## Rattus norvegicus Tm7sf2 – Delta(14)-sterol reductase TM7SF2

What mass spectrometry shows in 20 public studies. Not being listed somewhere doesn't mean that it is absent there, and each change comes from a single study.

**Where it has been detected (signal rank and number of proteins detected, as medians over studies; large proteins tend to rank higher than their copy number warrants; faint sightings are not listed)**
- liver [no. 1400 of 3800 (4 studies, 780 to 1600)]
- primary hepatocytes [no. 1100 of 2200 (1 study)]
- oligodendrocyte precursor cells [no. 1800 of 3400 (1 study)]
- cultured neuronal cells [no. 2700 of 6300 (1 study)]
- bone marrow mesenchymal stromal cells [no. 3100 of 7300 (1 study)]
- INS-1E cells [no. 3900 of 10000 (1 study)]
- trigeminal ganglion [no. 2900 of 4800 (1 study)]
- spinal cord [no. 3400 of 6700 (2 studies, 3100 to 3700)]
- glomerulus [no. 3600 of 6200 (1 study)]
- hippocampus [no. 4500 of 8000 (3 studies, 3500 to 5700)]

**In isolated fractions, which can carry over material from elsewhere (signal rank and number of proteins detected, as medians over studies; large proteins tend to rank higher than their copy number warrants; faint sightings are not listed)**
- liver, microsomes [no. 590 of 5400 (1 study)]
- INS-1E cells, nucleus [no. 2200 of 9300 (1 study)]
- INS-1E cells, membranes [no. 2300 of 9300 (1 study)]

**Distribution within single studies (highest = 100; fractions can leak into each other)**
- fractions of INS-1E cells: nucleus 100, membranes 78, whole 36

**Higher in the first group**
- 1 day of differentiation vs undifferentiated myoblasts [membrane-enriched fraction of rat L6 myoblast cell line differentiated into myotubes]: 1.5-fold (n=3)
- 3 days of differentiation vs undifferentiated myoblasts [membrane-enriched fraction of rat L6 myoblast cell line differentiated into myotubes]: 4-fold (n=3)
- 7-day myotubes vs undifferentiated myoblasts [membrane-enriched fraction of rat L6 myoblast cell line differentiated into myotubes]: 6.5-fold (n=3)

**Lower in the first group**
- thapsigargin 200 nM (16 h) vs untreated [rat INS-1E insulinoma cells]: 1.5-fold (n=2)
- thapsigargin 200 nM (24 h) vs untreated [rat INS-1E insulinoma cells]: 1.6-fold (n=2)
- 3D spheroid culture vs 2D monolayer culture [primary cells from DMBA-induced mammary tumours of female Wistar rats, expanded in culture]: 1.9-fold (n=5)

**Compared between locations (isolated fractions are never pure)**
- membrane fraction vs total lysate [Rattus norvegicus INS-1E cells]: 1.7-fold higher (n=3)
- nucleus vs total lysate [Rattus norvegicus INS-1E cells]: 2.6-fold higher (n=3)